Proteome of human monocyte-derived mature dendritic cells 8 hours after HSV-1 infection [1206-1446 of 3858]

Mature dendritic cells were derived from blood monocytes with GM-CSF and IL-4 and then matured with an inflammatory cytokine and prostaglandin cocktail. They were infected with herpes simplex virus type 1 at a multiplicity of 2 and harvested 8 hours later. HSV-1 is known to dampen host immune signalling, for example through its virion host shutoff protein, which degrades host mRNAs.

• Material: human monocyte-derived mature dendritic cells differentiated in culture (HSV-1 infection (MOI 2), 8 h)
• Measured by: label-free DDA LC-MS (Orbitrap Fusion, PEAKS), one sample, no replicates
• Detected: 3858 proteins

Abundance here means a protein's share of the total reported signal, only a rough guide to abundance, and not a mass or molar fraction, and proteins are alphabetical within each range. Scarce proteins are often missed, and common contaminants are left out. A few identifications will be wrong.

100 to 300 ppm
Gene name	Protein
ALDH3A2	Aldehyde dehydrogenase family 3 member A2
ARF6	ADP-ribosylation factor 6
ATP1B1	Sodium/potassium-transporting ATPase subunit beta-1
ATP2A1	Sarcoplasmic/endoplasmic reticulum calcium ATPase 1
CAB39	Calcium-binding protein 39
CCDC47	PAT complex subunit CCDC47
CCT3	T-complex protein 1 subunit gamma
CNOT1	CCR4-NOT transcription complex subunit 1
COPS3	COP9 signalosome complex subunit 3
CUTA	Protein CutA
CYB5R1	NADH-cytochrome b5 reductase 1
DDAH2	Putative hydrolase DDAH2
DDB1	DNA damage-binding protein 1
DDRGK1	DDRGK domain-containing protein 1
DNAJC3	DnaJ homolog subfamily C member 3
DNPEP	Aspartyl aminopeptidase
DOCK2	Dedicator of cytokinesis protein 2
EDC4	Enhancer of mRNA-decapping protein 4
EIF3C	Eukaryotic translation initiation factor 3 subunit C
EIF3G	Eukaryotic translation initiation factor 3 subunit G
EMD	Emerin
EPS15	Epidermal growth factor receptor substrate 15
ERLIN2	Erlin-2
F11R	Junctional adhesion molecule A
GET3	ATPase GET3
GNAS	Guanine nucleotide-binding protein G(s) subunit alpha isoforms short
GNE	Bifunctional UDP-N-acetylglucosamine 2-epimerase/N-acetylmannosamine kinase
GRIPAP1	GRIP1-associated protein 1
GSS	Glutathione synthetase
HAGH	Hydroxyacylglutathione hydrolase, mitochondrial
HKDC1	Hexokinase HKDC1
HLA-DMA	HLA class II histocompatibility antigen, DM alpha chain
HUWE1	E3 ubiquitin-protein ligase HUWE1
ITPK1	Inositol-tetrakisphosphate 1-kinase
LAMTOR2	Ragulator complex protein LAMTOR2
LANCL1	Glutathione S-transferase LANCL1
LMNB2	Lamin-B2
LSM6	U6 snRNA-associated Sm-like protein LSm6
MAP1S	Microtubule-associated protein 1S
MYO18A	Unconventional myosin-XVIIIa
NDUFS1	NADH-ubiquinone oxidoreductase 75 kDa subunit, mitochondrial
NDUFV1	NADH dehydrogenase [ubiquinone] flavoprotein 1, mitochondrial
NIPSNAP3A	Protein NipSnap homolog 3A
NSDHL	Sterol-4-alpha-carboxylate 3-dehydrogenase, decarboxylating
NUDT21	Cleavage and polyadenylation specificity factor subunit 5
OGFR	Opioid growth factor receptor
PBX2	Pre-B-cell leukemia transcription factor 2
PC	Pyruvate carboxylase, mitochondrial
PDCD10	Programmed cell death protein 10
PEDS1-UBE2V1	HCG2044781
PICALM	Phosphatidylinositol-binding clathrin assembly protein
PITRM1	Presequence protease, mitochondrial
PMM2	Phosphomannomutase 2
PPIF	Peptidyl-prolyl cis-trans isomerase F, mitochondrial
PPP1R12A	Protein phosphatase 1 regulatory subunit 12A
PTBP3	Polypyrimidine tract-binding protein 3
RAB31	Ras-related protein Rab-31
RAB32	Ras-related protein Rab-32
RAB4B	Ras-related protein Rab-4B
RHOC	Rho-related GTP-binding protein RhoC
RPA2	Replication protein A 32 kDa subunit
RPS6KA3	Ribosomal protein S6 kinase alpha-3
RRAGA	Ras-related GTP-binding protein A
SART3	Spliceosome associated factor 3, U4/U6 recycling protein
SEC13	Protein SEC13 homolog
SF3A3	Splicing factor 3A subunit 3
SNRNP200	U5 small nuclear ribonucleoprotein 200 kDa helicase
SNRPA1	U2 small nuclear ribonucleoprotein A'
SNU13	NHP2-like protein 1
SRRT	Serrate RNA effector molecule homolog
STAT1	Signal transducer and activator of transcription 1-alpha/beta
STK24	Serine/threonine-protein kinase 24
THEMIS2	Protein THEMIS2
TMEM109	Voltage-gated monoatomic cation channel TMEM109
TOMM70	Mitochondrial import receptor subunit TOM70
TOR1AIP1	Torsin-1A-interacting protein 1
TTLL12	Tubulin--tyrosine ligase-like protein 12
UBE2D1	Ubiquitin-conjugating enzyme E2 D1
UBE2M	NEDD8-conjugating enzyme Ubc12
UBE2Z	Ubiquitin-conjugating enzyme E2 Z
UPF1	Regulator of nonsense transcripts 1
USP8	Ubiquitin carboxyl-terminal hydrolase 8
VAMP3	Vesicle-associated membrane protein 3

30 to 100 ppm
Gene	Name	Organism
ABCE1	ATP-binding cassette sub-family E member 1	Homo sapiens
ABHD14B	Putative protein-lysine deacylase ABHD14B	Homo sapiens
ACOT13	Acyl-coenzyme A thioesterase 13	Homo sapiens
ACOX1	Peroxisomal acyl-coenzyme A oxidase 1	Homo sapiens
ACTR1B	Beta-centractin	Homo sapiens
AK3	GTP:AMP phosphotransferase AK3, mitochondrial	Homo sapiens
ALOX5	Polyunsaturated fatty acid 5-lipoxygenase	Homo sapiens
ANKFY1	Rabankyrin-5	Homo sapiens
ANKRD44	Serine/threonine-protein phosphatase 6 regulatory ankyrin repeat subunit B	Homo sapiens
AP2A2	AP-2 complex subunit alpha-2	Homo sapiens
AP3D1	AP-3 complex subunit delta-1	Homo sapiens
AP3S1	AP-3 complex subunit sigma-1	Homo sapiens
APPL1	DCC-interacting protein 13-alpha	Homo sapiens
ARHGAP10	Rho GTPase-activating protein 10	Homo sapiens
ARHGEF6	Rho guanine nucleotide exchange factor 6	Homo sapiens
ARL8A	ADP-ribosylation factor-like protein 8A	Homo sapiens
ATP11A	Phospholipid-transporting ATPase IH	Homo sapiens
ATP13A1	Endoplasmic reticulum transmembrane helix translocase	Homo sapiens
ATP6V1D	V-type proton ATPase subunit D	Homo sapiens
ATXN2L	Ataxin-2-like protein	Homo sapiens
BCS1L	Mitochondrial chaperone BCS1	Homo sapiens
CCAR2	Cell cycle and apoptosis regulator protein 2	Homo sapiens
CCR7	C-C chemokine receptor type 7	Homo sapiens
CD276	CD276 antigen	Homo sapiens
CD58	CD58 antigen (Lymphocyte function-associated antigen 3) isoform CRA_c	Homo sapiens
CHP1	Calcineurin B homologous protein 1	Homo sapiens
CIRBP	Cold-inducible RNA-binding protein	Homo sapiens
CISD2	CDGSH iron-sulfur domain-containing protein 2	Homo sapiens
CRABP2	Cellular retinoic acid-binding protein 2	Homo sapiens
CRKL	Crk-like protein	Homo sapiens
CSDE1	Cold shock domain-containing protein E1	Homo sapiens
CTBP1	C-terminal-binding protein 1	Homo sapiens
CYFIP1	Cytoplasmic FMR1-interacting protein 1	Homo sapiens
DDHD2	Triacylglycerol hydrolase DDHD2	Homo sapiens
DHCR24	Delta(24)-sterol reductase	Homo sapiens
DNAJA1	DnaJ homolog subfamily A member 1	Homo sapiens
DNAJC7	DnaJ homolog subfamily C member 7	Homo sapiens
DYNLT1	Dynein light chain Tctex-type 1	Homo sapiens
EDF1	Endothelial differentiation-related factor 1	Homo sapiens
EHD1	EH domain-containing protein 1	Homo sapiens
EIF4B	Eukaryotic translation initiation factor 4B	Homo sapiens
EIF4G2	Eukaryotic translation initiation factor 4 gamma 2	Homo sapiens
EIF5B	Eukaryotic translation initiation factor 5B	Homo sapiens
EMC1	ER membrane protein complex subunit 1	Homo sapiens
ERAP2	Endoplasmic reticulum aminopeptidase 2	Homo sapiens
FAM120A	Constitutive coactivator of PPAR-gamma-like protein 1	Homo sapiens
FLNB	Filamin-B	Homo sapiens
G3BP2	Ras GTPase-activating protein-binding protein 2	Homo sapiens
GBE1	1 4-alpha-glucan-branching enzyme	Homo sapiens
GMPPA	Mannose-1-phosphate guanylyltransferase regulatory subunit alpha	Homo sapiens
GOT1	Aspartate aminotransferase, cytoplasmic	Homo sapiens
GPNMB	Transmembrane glycoprotein NMB	Homo sapiens
GSPT2	Eukaryotic peptide chain release factor GTP-binding subunit ERF3B	Homo sapiens
GUK1	Guanylate kinase	Homo sapiens
HBS1L	HBS1-like protein	Homo sapiens
HDAC2	Histone deacetylase 2	Homo sapiens
HDLBP	High density lipoprotein binding protein (Vigilin) isoform CRA_a	Homo sapiens
HIBADH	3-hydroxyisobutyrate dehydrogenase, mitochondrial	Homo sapiens
HM13	Signal peptide peptidase	Homo sapiens
HMOX2	Heme oxygenase 2	Homo sapiens
HTT	Huntingtin	Homo sapiens
ICP22	Transcriptional regulator ICP22	Human herpesvirus 1
IDI1	Isopentenyl-diphosphate Delta-isomerase 1	Homo sapiens
INPP5D	Phosphatidylinositol 3,4,5-trisphosphate 5-phosphatase 1	Homo sapiens
IRF5	Interferon regulatory factor 5	Homo sapiens
ISOC2	Isochorismatase domain-containing protein 2	Homo sapiens
LAD1	Ladinin-1	Homo sapiens
LETM1	Mitochondrial proton/calcium exchanger protein	Homo sapiens
LRRC47	Leucine-rich repeat-containing protein 47	Homo sapiens
LSM3	U6 snRNA-associated Sm-like protein LSm3	Homo sapiens
LUC7L2	Putative RNA-binding protein Luc7-like 2	Homo sapiens
MAGOH	Protein mago nashi homolog	Homo sapiens
MAP2K4	Dual specificity mitogen-activated protein kinase kinase 4	Homo sapiens
MGST3	Glutathione S-transferase 3, mitochondrial	Homo sapiens
MINK1	Misshapen-like kinase 1	Homo sapiens
MTCH2	Mitochondrial carrier homolog 2	Homo sapiens
MTHFD2	Bifunctional methylenetetrahydrofolate dehydrogenase/cyclohydrolase, mitochondrial	Homo sapiens
MYCBP	c-Myc-binding protein	Homo sapiens
MYO9B	Unconventional myosin-IXb	Homo sapiens
MYOF	Myoferlin	Homo sapiens
NAPRT	Nicotinate phosphoribosyltransferase	Homo sapiens
NDUFS5	NADH dehydrogenase [ubiquinone] iron-sulfur protein 5	Homo sapiens
NPLOC4	Nuclear protein localization protein 4 homolog	Homo sapiens
NR4A3	Nuclear receptor subfamily 4 group A member 3	Homo sapiens
OGT	UDP-N-acetylglucosamine--peptide N-acetylglucosaminyltransferase 110 kDa subunit	Homo sapiens
OSBP	Oxysterol-binding protein 1	Homo sapiens
PACS1	Phosphofurin acidic cluster sorting protein 1	Homo sapiens
PADI2	Protein-arginine deiminase type-2	Homo sapiens
PARVG	Gamma-parvin	Homo sapiens
PDCD6	Programmed cell death protein 6	Homo sapiens
PDE12	2',5'-phosphodiesterase 12	Homo sapiens
PEX19	Peroxisomal biogenesis factor 19	Homo sapiens
PFDN5	Prefoldin subunit 5	Homo sapiens
PHB1	Prohibitin 1	Homo sapiens
PIP4K2C	Phosphatidylinositol 5-phosphate 4-kinase type-2 gamma	Homo sapiens
PLCB2	1-phosphatidylinositol 4,5-bisphosphate phosphodiesterase beta-2	Homo sapiens
PLOD3	Multifunctional procollagen lysine hydroxylase and glycosyltransferase LH3	Homo sapiens
PPCS	Phosphopantothenate--cysteine ligase	Homo sapiens
PPP1R9B	Neurabin-2	Homo sapiens
PPP6C	Serine/threonine-protein phosphatase 6 catalytic subunit	Homo sapiens
PRPF40A	Pre-mRNA-processing factor 40 homolog A	Homo sapiens
PRPF8	Pre-mRNA-processing-splicing factor 8	Homo sapiens
PSMC4	26S proteasome regulatory subunit 6B	Homo sapiens
PSMD10	26S proteasome non-ATPase regulatory subunit 10	Homo sapiens
PSME3	Proteasome activator complex subunit 3	Homo sapiens
PTPN11	Tyrosine-protein phosphatase non-receptor type 11	Homo sapiens
QARS1	Glutamine--tRNA ligase	Homo sapiens
RAB7B	Ras-related protein Rab-7b	Homo sapiens
RAD23A	UV excision repair protein RAD23 homolog A	Homo sapiens
RANBP2	E3 SUMO-protein ligase RanBP2	Homo sapiens
RANGAP1	Ran GTPase-activating protein 1	Homo sapiens
RDH11	Retinol dehydrogenase 11	Homo sapiens
RELA	RELA protein	Homo sapiens
RNF213	E3 ubiquitin-protein ligase RNF213	Homo sapiens
RPA3	Replication protein A 14 kDa subunit	Homo sapiens
RPL37A	Large ribosomal subunit protein eL43	Homo sapiens
RTRAF	RNA transcription, translation and transport factor protein	Homo sapiens
RUFY1	RUN and FYVE domain-containing protein 1	Homo sapiens
RUVBL2	RuvB-like 2	Homo sapiens
SEC23B	Protein transport protein Sec23B	Homo sapiens
SF3A2	Splicing factor 3A subunit 2	Homo sapiens
SF3B3	Splicing factor 3B subunit 3	Homo sapiens
SF3B6	Splicing factor 3B subunit 6	Homo sapiens
SH3GL1	Endophilin-A2	Homo sapiens
SKIC8	Superkiller complex protein 8	Homo sapiens
SLK	STE20-like serine/threonine-protein kinase	Homo sapiens
SMAP	Small acidic protein	Homo sapiens
SMC3	Structural maintenance of chromosomes protein 3	Homo sapiens
SMS	Spermine synthase	Homo sapiens
SNAP23	Synaptosomal-associated protein 23	Homo sapiens
SNX27	Sorting nexin-27	Homo sapiens
SNX9	Sorting nexin-9	Homo sapiens
SRRM2	Serine/arginine repetitive matrix protein 2	Homo sapiens
SSRP1	FACT complex subunit SSRP1	Homo sapiens
STAT3	Signal transducer and activator of transcription 3	Homo sapiens
STT3A	Dolichyl-diphosphooligosaccharide--protein glycosyltransferase subunit STT3A	Homo sapiens
STT3B	Dolichyl-diphosphooligosaccharide--protein glycosyltransferase subunit STT3B	Homo sapiens
STX4	Syntaxin-4	Homo sapiens
SUCLG2	Succinate--CoA ligase [GDP-forming] subunit beta, mitochondrial	Homo sapiens
TCIRG1	V-type proton ATPase 116 kDa subunit a 3	Homo sapiens
TM9SF3	Transmembrane 9 superfamily member 3	Homo sapiens
TMED5	Transmembrane emp24 domain-containing protein 5	Homo sapiens
TOLLIP	Toll-interacting protein	Homo sapiens
TOP1	DNA topoisomerase 1	Homo sapiens
TRX1	Triplex capsid protein 1	Human herpesvirus 1
TXNDC12	Thioredoxin domain-containing protein 12	Homo sapiens
UBA6	Ubiquitin-like modifier-activating enzyme 6	Homo sapiens
UBE2K	Ubiquitin-conjugating enzyme E2 K	Homo sapiens
UBE2V2	Ubiquitin-conjugating enzyme E2 variant 2	Homo sapiens
UBQLN1	Ubiquilin-1	Homo sapiens
UBR4	E3 ubiquitin-protein ligase UBR4	Homo sapiens
UFD1	Ubiquitin recognition factor in ER-associated degradation protein 1	Homo sapiens
UL56	Protein UL56	Human herpesvirus 1
US3	Serine/threonine-protein kinase US3	Human herpesvirus 1
USP15	Ubiquitin carboxyl-terminal hydrolase 15	Homo sapiens
VBP1	Prefoldin subunit 3	Homo sapiens
WBP2	WW domain-binding protein 2	Homo sapiens
XPO7	Exportin-7	Homo sapiens